## PA4632 Peptidase M48 domain-containing protein, Pseudomonas aeruginosa

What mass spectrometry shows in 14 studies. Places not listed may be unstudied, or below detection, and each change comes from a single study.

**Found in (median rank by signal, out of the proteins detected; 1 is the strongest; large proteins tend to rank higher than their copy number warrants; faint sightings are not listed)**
• cultured cells	rank 460 of 2800 (9 studies, middle half 400 to 630)
• intracellular in epithelial cells (Pseudomonas aeruginosa with Homo sapiens)	rank 570 of 4200 (1 study)
• cultured cells (Pseudomonas aeruginosa with Pseudomonas phage WCHPA-P1)	rank 740 of 3400 (1 study)
• cultured cells (Pseudomonas aeruginosa with Pseudomonas phage phiKZ)	rank 730 of 3000 (2 studies, 380 to 1100)

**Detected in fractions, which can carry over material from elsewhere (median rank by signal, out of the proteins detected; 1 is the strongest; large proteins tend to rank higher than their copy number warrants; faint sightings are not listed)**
• cultured cells, extracellular vesicles	rank 190 of 1500 (2 studies, 180 to 210)
• cultured cells, soluble fraction	rank 490 of 2200 (1 study)

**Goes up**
• oxaborole-resistant mutant 10 vs wild type [Pseudomonas aeruginosa cultured in LB medium to early stationary phase]: 1.7× (n=4)
• oxaborole-resistant mutant 11 vs wild type [Pseudomonas aeruginosa cultured in LB medium to early stationary phase]: 1.7× (n=4)